== LAMA2 Laminin subunit alpha 2, Equus caballus ==

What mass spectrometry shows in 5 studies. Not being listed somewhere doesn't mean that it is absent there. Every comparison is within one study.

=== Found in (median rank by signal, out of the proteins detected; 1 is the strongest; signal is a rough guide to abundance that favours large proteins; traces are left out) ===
right ventricle; #180 of 4600 (1 study)
left ventricle; #200 of 3600 (2 studies, 130 to 260)
right atrium; #440 of 3900 (2 studies, 360 to 520)
left atrium; #440 of 3100 (3 studies, 280 to 630)
deep digital flexor tendon; #1200 of 3900 (1 study)
superficial digital flexor tendon; #1300 of 4600 (1 study)
common digital extensor tendon; #2300 of 3800 (1 study)

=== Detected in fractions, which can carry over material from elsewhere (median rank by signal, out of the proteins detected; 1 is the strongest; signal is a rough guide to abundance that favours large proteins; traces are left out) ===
myofibroblasts, culture medium; #61 of 610 (1 study)
co-culture, culture medium; #160 of 600 (1 study)

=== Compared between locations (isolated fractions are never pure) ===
deep digital flexor tendon vs common digital extensor tendon [Equus caballus]: 2.7x higher (n=19)
superficial digital flexor tendon vs common digital extensor tendon [Equus caballus]: 2.7x higher (n=19)